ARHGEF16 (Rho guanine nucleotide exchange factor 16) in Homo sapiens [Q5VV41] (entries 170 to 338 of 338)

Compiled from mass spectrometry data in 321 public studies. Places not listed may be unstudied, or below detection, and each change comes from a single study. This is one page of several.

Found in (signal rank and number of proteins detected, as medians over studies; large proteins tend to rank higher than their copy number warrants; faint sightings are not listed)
* breast  no. 3600 of 5900 (1 study)
* EBC-1 cells  no. 4000 of 7100 (1 study)
* germinal vesicle oocytes  no. 3700 of 6000 (1 study)
* lung tumor  no. 4000 of 6800 (2 studies, 3500 to 4500)
* pluripotent stem cells  no. 3700 of 5600 (1 study)
* embryoid bodies  no. 4200 of 7200 (1 study)
* Huh7 cells (Homo sapiens with MERS coronavirus)  no. 4100 of 6900 (1 study)
* HEK293T cells  no. 4300 of 7600 (4 studies, 3800 to 5100)
* MIA PaCa-2 cells  no. 3600 of 5200 (3 studies, 3200 to 5700)
* NCI-H1975 cells  no. 4400 of 7900 (1 study)
* renal proximal tubular epithelial cells  no. 4300 of 7500 (1 study)
* MDA-MB-231-LM2 cells  no. 3700 of 5600 (1 study)
* PANC-1 cells  no. 4400 of 7800 (1 study)
* SW1990 cells  no. 4200 of 7000 (1 study)
* HAP1 cells  no. 4600 of 8300 (2 studies, 4600 to 4700)
* cerebral organoids  no. 4000 of 6100 (1 study)
* SK-MEL-28 cells  no. 5400 of 11000 (1 study)
* iPSC-derived neurons  no. 4100 of 6400 (2 studies, 2700 to 5600)
* iPSC-derived cardiac cells  no. 4300 of 6800 (1 study)
* LPS141 cells  no. 4200 of 6600 (1 study)
* renal proximal tubular epithelial cells (Homo sapiens with BK polyomavirus)  no. 4500 of 7500 (1 study)
* MDA-MB-231 cells  no. 5100 of 9300 (3 studies, 2700 to 6000)
* A375 cells  no. 5000 of 9000 (1 study)
* A549 cells  no. 4600 of 7400 (6 studies, 3500 to 4800)
* SNU-423 cells  no. 4400 of 6600 (1 study)
* 1321N1 cells  no. 5600 of 11000 (1 study)
* HMC3 cells  no. 4900 of 8200 (1 study)
* PC-3 cells  no. 4900 of 7900 (2 studies, 4300 to 5500)
* Flp-In T-REx 293 cells  no. 5100 of 8300 (1 study)
* skin tumor  no. 4500 of 6500 (1 study)
* A549 cells (Homo sapiens with Influenza A virus)  no. 5400 of 8800 (2 studies, 5200 to 5600)
* foreskin fibroblasts  no. 5800 of 9000 (1 study)
* kidney tubular epithelial cells  no. 6000 of 9200 (1 study)
* HEK293 Flp-In cells  no. 5700 of 8400 (1 study)

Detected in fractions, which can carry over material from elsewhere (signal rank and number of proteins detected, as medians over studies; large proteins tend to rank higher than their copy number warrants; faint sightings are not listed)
* naive pluripotent stem cells, chromatin  no. 1100 of 5600 (1 study)

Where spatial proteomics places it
* nucleus (UniProt gives cytoplasm)  U2OS cells, Flp-In 293 cells, CFBE41o- cells
* cytosol  NCI-H2009 cells, NCI-H727 cells, HEK293 cells

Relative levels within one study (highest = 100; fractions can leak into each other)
* stomach cancer cell lines 100, prostate cancer cell lines 88, large intestine cancer cell lines 86, liver cancer cell lines 66, down to skin cancer cell lines 23
* HCC70 cells 100, SK-BR-3 cells 94, MCF7 cells 92, LCC2 cells 72, down to BT-549 cells 31
* MCF7 cells 100, BT-20 cells 74, HCC1419 cells 70, HCC38 cells 61, down to MDA-MB-157 cells 32
* SUM185PE cells 100, MDA-MB-453 cells 85, MDA-MB-468 cells 56, HCC1937 cells 40, down to BT-549 cells 23
* induced pluripotent stem cells 100, embryoid bodies 51, foreskin fibroblasts 16
* HT-29 cells 100, induced pluripotent stem cells 40, RKO cells 27
* embryonic stem cells 100, embryoid bodies 69, foreskin fibroblasts 38
* induced pluripotent stem cells 100, iPSC-derived endothelial cells 21
* CAL-33 cells 100, HEK293T cells 5, Jurkat cells 3
* HCT116 cells 100, HEK293T cells 20, U2OS cells 11, RPE1 cells 10
* HuH-6 cells 100, Hep3B cells 39, PLC/PRF/5 cells 16, HepG2 cells 12, down to SNU-387 cells 1
* MCF7 cells 100, A431 cells 30, NCI-H2030 cells 26, LPS141 cells 24, down to NCI-H1975 cells 14
* AsPC-1 cells 100, HPAC cells 72, Panc 10.05 cells 62, SW1990 cells 18, down to MIA PaCa-2 cells 2
* Huh-6 cells 100, Hep3B cells 39, PLC/PRF/5 cells 16, HepG2 cells 12, down to SNU-387 cells 1
* NIH:OVCAR-3 cells 100, CaOV3 cells 45, OVSAHO cells 35, KURAMOCHI cells 22, down to IGROV1 cells 21

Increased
* human Calu-3 cells | SARS-CoV-2 infection (24 h) vs mock | 1.4x (n=3)
* microdissected parenchymal regions of pancreas from pancreatic ductal adenocarcinoma patients | neoplastic parenchyma vs histologically healthy acinar parenchyma | 2.5x (n=9)
* human HCC827 lung adenocarcinoma cells | gefitinib-resistant HCC827/GR vs parental HCC827 | 1.7x (n=3)
* human HEK293 Flp-In T-REx cells with tetracycline-induced KRAS-APEX2 fusion | KRAS G12D vs wild-type KRAS expression | 1.5x (n=3)
* immature hepatocytes (day 16 of differentiation) derived from human embryonic stem cells | HNF4A DNA-binding domain deletion vs wild type, at day 16 | quantified only in Day 16 DBD mutant (n=4)
* induced hepatocytes differentiated from human iPSCs in culture vs human induced pluripotent stem cells | induced hepatocytes vs iPSCs, both control | 1.7x (n=5)
* human induced pluripotent stem cells 201B7 vs human dermal fibroblasts HDF1388 in culture | iPSC 201B7 vs parental dermal fibroblasts | quantified only in iPSC (n=3)
* human Ff-I01 iPSCs differentiated into hepatocyte-like cells in 2D culture | day 4 of differentiation vs day 0 iPSCs | 1.9x (n=2)
* human Ff-I01 iPSCs differentiated into hepatocyte-like cells in 2D culture | day 7 of differentiation vs day 0 iPSCs | 1.7x (n=3)
* human Ff-I01 iPSCs differentiated into hepatocyte-like cells in 2D culture | day 9 of differentiation vs day 0 iPSCs | 1.5x (n=3)
* human Ff-I01 iPSCs differentiated into hepatocyte-like cells in 2D culture | day 11 of differentiation vs day 0 iPSCs | 1.4x (n=3)
* human Ff-I01 iPSCs differentiated into hepatocyte-like cells in 2D culture | day 21 of differentiation vs day 0 iPSCs | 1.6x (n=3)
* human jejunal enteroids derived from adult stem cells | apical-out suspension culture vs Matrigel culture, both in differentiation medium for 6 days | 1.5x (n=4)
* human LNCaP prostate cancer cells vs human RWPE-1 benign prostate epithelial cells | LNCaP prostate cancer cells vs benign RWPE-1 cells, both in MEM | 1.5x (n=3)
* human MCF7 breast cancer cells | long-term estrogen deprivation vs parental regular medium | 1.5x (n=3)
* human pancreatic ductal adenocarcinoma cells | sotorasib plus JWJ-01-306 vs sotorasib alone (5 days) | 1.9x (n=3)
* human PC-3 prostate cancer cells | long-term zinc treatment vs untreated | 15x (n=3)
* laser-microdissected cells from formalin-fixed prostate tissue of a patient with signet ring cell carcinoma | signet ring carcinoma cells vs non-cancerous epithelial cells | 1.7x (n=3)
* human SKOV3-IP1 ovarian cancer cells | 500 nM decitabine vs untreated | quantified only in decitabine (n=3)

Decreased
* 10-week cortical organoids differentiated from human induced pluripotent stem cells vs human induced pluripotent stem cells (UCLiOO017-A-1 line) | cortical organoids (IDMA medium) vs undifferentiated iPSCs | quantified only in iPSC (n=3)
* embryoid bodies differentiated from human hi12 iPSCs vs human hi12 induced pluripotent stem cells | embryoid bodies vs iPSCs | 2x (n=3)
* embryoid bodies differentiated from human H9 embryonic stem cells vs human H9 embryonic stem cells | embryoid body differentiation vs undifferentiated stem cells | 1.5x (n=3)
* embryoid bodies differentiated from human HS980 embryonic stem cells vs human HS980 embryonic stem cells | embryoid body differentiation vs undifferentiated stem cells | 1.3x (n=3)
* esophageal biopsies from humans | Barrett's esophagus vs normal esophagus | 3.7x (n=5)
* human HEK293T cells | MG132 vs DMSO in complete medium | 2.7x (n=4)
* human hiPSC-derived Ngn2-induced neurons vs human hiPSCs | Ngn2-induced neurons (18 days) vs hiPSCs | 13x (n=2)
* H9 human embryonic stem cells differentiating into induced neurons by NGN2 induction | day 2 vs day 0 of neuronal differentiation | 2.5x (n=2)
* H9 human embryonic stem cells differentiating into induced neurons by NGN2 induction | day 4 vs day 0 of neuronal differentiation | 5.8x (n=2)
* H9 human embryonic stem cells differentiating into induced neurons by NGN2 induction | day 6 vs day 0 of neuronal differentiation | 14x (n=2)
* H9 human embryonic stem cells differentiating into induced neurons by NGN2 induction | day 8 vs day 0 of neuronal differentiation | 24x (n=2); this study has 2 more such comparisons
* human iPSC-derived cells carrying doxycycline-inducible NGN2, cultured feeder-free | day 7 of neuronal induction vs undifferentiated iPSCs | 12x (n=3)
* human iPSC-derived cells carrying doxycycline-inducible NGN2, cultured feeder-free | day 14 of neuronal induction vs undifferentiated iPSCs | 4.2x (n=3)
* intestinal biopsies (ileum or colon) from newly diagnosed, treatment-naive patients and healthy controls | Crohn's disease vs healthy control | 2x (n=67)
* human iPSC-derived endothelial cells vs human induced pluripotent stem cells | iPSC-derived endothelial cells (day 21) vs undifferentiated iPSCs | 4x (n=3)
* human induced pluripotent stem cells differentiated into keratinocytes in culture | passage 0 vs day 17 of differentiation | 1.8x (n=5)
* human KOLF2.1J iPSCs differentiated into neurons in culture | day 3 of neuronal differentiation vs undifferentiated iPSCs | 6.4x (n=5)
* human KOLF2.1J iPSCs differentiated into neurons in culture | day 7 of neuronal differentiation vs undifferentiated iPSCs | 12x (n=5)
* human KOLF2.1J iPSCs differentiated into neurons in culture | day 14 of neuronal differentiation vs undifferentiated iPSCs | quantified only in day 0 (n=5)
* human KOLF2.1J iPSCs differentiated into neurons in culture | day 21 of neuronal differentiation vs undifferentiated iPSCs | 23x (n=5)
* human NGN3-inducible iPSC-derived neurons (NGN3m line) differentiated in culture | day 1 vs day 0 of doxycycline-induced NGN3 differentiation | 1.5x (n=3)
* human NGN3-inducible iPSC-derived neurons (NGN3m line) differentiated in culture | day 3 vs day 0 of doxycycline-induced NGN3 differentiation | 2.9x (n=3)
* human NGN3-inducible iPSC-derived neurons (NGN3m line) differentiated in culture | day 5 vs day 0 of doxycycline-induced NGN3 differentiation | quantified only in Day 0 (n=3)
* human MCF10A cells | TGF-β1 (10 days) vs untreated | 2.1x (n=2)
* human pancreatic ductal adenocarcinoma cells | sotorasib (5 days) vs DMSO | 2.1x (n=3)
* human PaTu-8902 pancreatic cancer cells | 500 nM brequinar (7 days) vs DMSO | 1.4x (n=3)
* human PaTu-8902 pancreatic cancer cells | 5 uM brequinar (7 days) vs DMSO | 1.7x (n=3)
* human pluripotent stem cells differentiating into cerebral organoids | 4 days vs 0 min of differentiation | 1.8x (n=4)
* human pluripotent stem cells differentiating into cerebral organoids | 8 days vs 0 min of differentiation | 1.7x (n=4)
* human SW620 colorectal cancer cells | oxaliplatin vs untreated, both with OGT knockdown | quantified only in siOGT (n=3)

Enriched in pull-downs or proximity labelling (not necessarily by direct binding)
* APEX2 proximity-labelling streptavidin pull-downs from human U2OS Flp-In T-REx cells expressing mitochondria-anchored FRB-FIS1 | APEX2-ULK1 wild type vs APEX2 alone, both tethered to mitochondria | 3.2x (n=3)

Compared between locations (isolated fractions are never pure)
* Homo sapiens | fibroblasts vs iPSCs | 6.3x lower (n=3)
* Homo sapiens | foreskin fibroblasts vs H9 embryonic stem cells | 2.7x lower (n=3)
* Homo sapiens | foreskin fibroblasts vs HS980 embryonic stem cells | 1.4x lower (n=3)
* Homo sapiens | HCT116 vs HCT15 cells, both with BSA vehicle | 1.9x lower (n=6)
* Homo sapiens | HLE cells vs PH5CH hepatocytes | 6.9x lower (n=3)
* Homo sapiens | HT-29 cells vs iPSCs | 2.4x higher (n=3)
* Homo sapiens | HUVECs vs iPSCs | quantified only in iPSC (n=3)
* Homo sapiens | KURAMOCHI vs NIHOVCAR3 cells | 4.3x lower (n=6)
* human neural stem cells | nucleus vs whole cell input | 1.6x lower (n=4)
* human neural stem cells | nucleus vs cytosol | 1.9x lower (n=4)
* Homo sapiens | ductal organoids vs exocrine tissue | 5.2x higher (n=2)
* Homo sapiens | RKO cells vs iPSCs | 1.5x lower (n=3)

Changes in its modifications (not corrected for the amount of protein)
* S107 phosphorylation (Q5VV41): human A549 cells | HBSS starvation (1 h) vs fed DMEM | 1.9x higher (n=6)
* S107 phosphorylation (Q5VV41): human HaCaT cells | 10% serum (10 min) vs untreated | 2.6x higher (n=4)
* S107 phosphorylation (Q5VV41): human MCF7 breast cancer cells | tamoxifen-resistant (TAMR) vs parental, both serum-starved and unstimulated | 7.9x higher (n=3)
* S107 phosphorylation (Q5VV41): human OVCAR5 ovarian cancer cells | cisplatin for 24 h vs untreated, V5 control cells | 1.7x lower (n=4)
* S107 phosphorylation (Q5VV41): human OVCAR5 ovarian cancer cells | cisplatin for 24 h vs untreated, V5-CT45 cells | 2.9x lower (n=4)
* S129 phosphorylation (Q5VV41): human BT-474 cells | 10% serum (10 min) vs untreated | 4.5x lower (n=4)
* S129 phosphorylation (Q5VV41): human HaCaT cells | 10% serum (10 min) vs untreated | 5.8x lower (n=4)
* S129 phosphorylation (Q5VV41): human ML-1 cells | 10% serum (10 min) vs untreated | 8.6x lower (n=4)
* S174 phosphorylation (Q5VV41): human 5637 bladder cancer cells | hypoxia and glucose deprivation vs normoxia and glucose-replete | 2x lower (n=3)
* S174 phosphorylation (Q5VV41): human HCT116 cells | Salmonella infection (30 min) vs uninfected | 1.9x lower (n=3)
* S174 phosphorylation (Q5VV41): human OVCAR5 ovarian cancer cells | cisplatin for 24 h vs untreated, V5 control cells | 1.7x lower (n=4)
* S174 phosphorylation (Q5VV41): human OVCAR5 ovarian cancer cells | cisplatin for 24 h vs untreated, V5-CT45 cells | 1.9x lower (n=4)
* S174 phosphorylation (Q5VV41): human PANC-1 pancreatic carcinoma cells | vvDD-IL2 vaccinia virus infection vs mock | 1.5x lower (n=4)
* S174 phosphorylation (Q5VV41): human pluripotent stem cells differentiating into cerebral organoids | 1 day vs 0 min of differentiation | 1.4x lower (n=4)
* S174 phosphorylation (Q5VV41): human pluripotent stem cells differentiating into cerebral organoids | 4 days vs 0 min of differentiation | 2.7x lower (n=4)
* S174 phosphorylation (Q5VV41): human pluripotent stem cells differentiating into cerebral organoids | 8 days vs 0 min of differentiation | 1.8x lower (n=4)
* S174 phosphorylation (Q5VV41): human SW-480 colorectal adenocarcinoma cells | LB-100 (4 µM, 12 h) vs untreated | 1.8x higher (n=4)
* S185 phosphorylation (Q5VV41): human pluripotent stem cells differentiating into cerebral organoids | 4 days vs 0 min of differentiation | 2.2x lower (n=4)
* S185 phosphorylation (Q5VV41): human pluripotent stem cells differentiating into cerebral organoids | 8 days vs 0 min of differentiation | 1.8x lower (n=4)
* S191 phosphorylation (Q5VV41): human 5637 bladder cancer cells | hypoxia and glucose deprivation vs normoxia and glucose-replete | 1.8x lower (n=3)
* S191 phosphorylation (Q5VV41): human HCT116 cells | Salmonella infection (30 min) vs uninfected | 2.7x lower (n=3)
* S191 phosphorylation (Q5VV41): human PANC-1 pancreatic carcinoma cells | vvDD-IL2 vaccinia virus infection vs mock | 1.6x lower (n=4)
* S191 phosphorylation (Q5VV41): human pluripotent stem cells differentiating into cerebral organoids | 1 day vs 0 min of differentiation | 1.5x lower (n=4)
* S191 phosphorylation (Q5VV41): human pluripotent stem cells differentiating into cerebral organoids | 4 days vs 0 min of differentiation | 3.5x lower (n=4)
* S191 phosphorylation (Q5VV41): human pluripotent stem cells differentiating into cerebral organoids | 8 days vs 0 min of differentiation | 2.4x lower (n=4)
* S191 phosphorylation (Q5VV41): human SW-480 colorectal adenocarcinoma cells | LB-100 (4 µM, 12 h) vs untreated | 1.7x higher (n=4)
* S208 phosphorylation (Q5VV41): human A549 cells | HBSS starvation (1 h) vs fed DMEM | 2.8x higher (n=6)
* S208 phosphorylation (Q5VV41): human BL-2 Burkitt lymphoma cells | 30 min anti-IgM stimulation vs unstimulated, both with DMSO solvent | 1.4x higher (n=2)
* S208 phosphorylation (Q5VV41): human BT-474 cells | 10% serum (10 min) vs untreated | 1.8x lower (n=4)
* S208 phosphorylation (Q5VV41): human DLD-1 cells | 10% serum (10 min) vs untreated | 3x higher (n=4)
* S208 phosphorylation (Q5VV41): human ML-1 cells | 10% serum (10 min) vs untreated | 1.9x higher (n=4)
* S208 phosphorylation (Q5VV41): human OVCAR5 ovarian cancer cells | cisplatin for 24 h vs untreated, V5 control cells | 2.4x lower (n=4)
* S208 phosphorylation (Q5VV41): human OVCAR5 ovarian cancer cells | cisplatin for 24 h vs untreated, V5-CT45 cells | 2.1x lower (n=4)
* S208 phosphorylation (Q5VV41): human SW-480 colorectal adenocarcinoma cells | LB-100 (4 µM, 12 h) vs untreated | 1.9x higher (n=4)
* S227 phosphorylation (Q5VV41): human NCI-H358 lung cancer cells | MRTX1257 (24 h) vs DMSO | 1.4x higher (n=4)
* S227 phosphorylation (Q5VV41): human SW837 colorectal cancer cells | MRTX1257 (24 h) vs DMSO | 1.5x higher (n=4)
* S227 phosphorylation (Q5VV41): human SW837 colorectal cancer cells | MRTX1257 (72 h) vs DMSO | 1.7x higher (n=4)
* S227 and/or S230 phosphorylation (Q5VV41): human RPE-1 retinal pigment epithelial cells | DYRK1A(WT)-SFB overexpression vs parental | 2.1x lower (n=4)
* S227 and/or S230 phosphorylation (Q5VV41): human RPE-1 retinal pigment epithelial cells | kinase-dead DYRK1A(K188R)-SFB vs wild-type DYRK1A-SFB overexpression | 1.9x higher (n=4)
* S230 phosphorylation (Q5VV41): human OE19 oesophageal adenocarcinoma cells | lapatinib (24 h) vs DMSO | 1.6x higher (n=3)
* S230 phosphorylation (Q5VV41): human OVCAR5 ovarian cancer cells | cisplatin for 24 h vs untreated, V5 control cells | 2.4x higher (n=4)
* S230 phosphorylation (Q5VV41): human PANC-1 pancreatic carcinoma cells | vvDD-IL2 vaccinia virus infection vs mock | 1.4x lower (n=4)
* S230 phosphorylation (Q5VV41): human pluripotent stem cells differentiating into cerebral organoids | 4 days vs 0 min of differentiation | 2.1x lower (n=4)
* S230 phosphorylation (Q5VV41): human pluripotent stem cells differentiating into cerebral organoids | 8 days vs 0 min of differentiation | 1.7x lower (n=4)
* S492 phosphorylation (Q5VV41): human SW837 colorectal cancer cells | MRTX1257 (24 h) vs DMSO | 1.7x lower (n=4)
* S492 phosphorylation (Q5VV41): human SW837 colorectal cancer cells | MRTX1257 (72 h) vs DMSO | 1.5x lower (n=4)
* S6 phosphorylation (Q5VV41): human HCT116 cells | Salmonella infection (30 min) vs uninfected | 2x higher (n=3)
* S6 phosphorylation (Q5VV41): human PANC-1 pancreatic carcinoma cells | vvDD-IL2 vaccinia virus infection vs mock | 1.4x lower (n=4)
* S6 phosphorylation (Q5VV41): human SW-480 colorectal adenocarcinoma cells | LB-100 (4 µM, 12 h) vs untreated | 1.8x higher (n=4)
* S6 phosphorylation (Q5VV41): human SW837 colorectal cancer cells | MRTX1257 (24 h) vs DMSO | 1.3x higher (n=4)
* S9 phosphorylation (Q5VV41): human HCT116 cells | Salmonella infection (30 min) vs uninfected | 2.1x higher (n=3)
* S9 phosphorylation (Q5VV41): human HCT116 cells | Salmonella infection for 2 h vs 30 min | 2.1x lower (n=3)
* S9 phosphorylation (Q5VV41): human OVCAR5 ovarian cancer cells | cisplatin for 24 h vs untreated, V5 control cells | 4x higher (n=4)
* S9 phosphorylation (Q5VV41): human OVCAR5 ovarian cancer cells | cisplatin for 24 h vs untreated, V5-CT45 cells | 4.6x higher (n=4)
* S9 phosphorylation (Q5VV41): human PANC-1 pancreatic carcinoma cells | vvDD-IL2 vaccinia virus infection vs mock | 1.3x lower (n=4)